Rapgef4 Rap guanine nucleotide exchange factor 4 in Rattus norvegicus [Q9Z1C7]

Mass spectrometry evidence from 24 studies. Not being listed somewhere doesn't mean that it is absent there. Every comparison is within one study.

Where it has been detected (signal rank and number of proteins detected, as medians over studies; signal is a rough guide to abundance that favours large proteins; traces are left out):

* nucleus accumbens	#810 of 5900 (2 studies, 660 to 960)
* medial prefrontal cortex	#900 of 4500 (1 study)
* lateral septum	#920 of 3800 (1 study)
* cerebellum molecular layer	#1100 of 5100 (1 study)
* frontal cortex	#1600 of 6700 (1 study)
* hippocampus	#1600 of 4600 (8 studies, middle half 1100 to 2100)
* medial amygdala	#1800 of 4500 (1 study)
* INS-1E cells	#2600 of 10000 (1 study)
* neurointermediate lobe of pituitary	#2300 of 7400 (2 studies, 1900 to 2700)
* neocortex	#1600 of 3300 (1 study)
* brain	#1900 of 3600 (4 studies, 1400 to 2600)
* cerebral cortex	#2000 of 3900 (1 study)
* cerebellar white matter	#2500 of 4900 (1 study)
* spinal cord	#3000 of 6600 (3 studies, 1800 to 4300)

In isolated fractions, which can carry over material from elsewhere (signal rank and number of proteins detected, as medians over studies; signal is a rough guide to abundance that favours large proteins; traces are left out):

* INS-1E cells, nucleus	#1100 of 9300 (1 study)
* frontal cortex, synaptosomes	#1300 of 6700 (1 study)
* INS-1E cells, membranes	#2500 of 9300 (1 study)

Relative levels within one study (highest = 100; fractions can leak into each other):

* fractions of INS-1E cells: nucleus 100, whole 21, membranes 20, cytoplasm 10

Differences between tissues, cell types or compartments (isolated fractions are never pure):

* Rattus norvegicus INS-1E cells; cytoplasm vs total lysate: 2.8x lower (n=3)
* Rattus norvegicus INS-1E cells; nucleus vs total lysate: 4.3x higher (n=3)
* Rattus norvegicus; liver vs brain: 3.9x lower (n=8, technical repeats)